**RHTO_06058 (PWWP domain contaning protein), Rhodotorula toruloides**

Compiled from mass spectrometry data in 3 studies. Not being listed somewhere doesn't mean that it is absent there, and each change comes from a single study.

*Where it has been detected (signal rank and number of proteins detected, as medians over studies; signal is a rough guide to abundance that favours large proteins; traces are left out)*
- cultured cells: no. 500 of 2800 (3 studies, 390 to 740)

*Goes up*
- 120 h stationary phase vs 48 h exponential phase, in Rhodotorula toruloides cells grown on xylose in batch bioreactors: 1.5× (n=3)
- 168 h late stationary phase vs 48 h exponential phase, in Rhodotorula toruloides cells grown on xylose in batch bioreactors: 1.6× (n=3)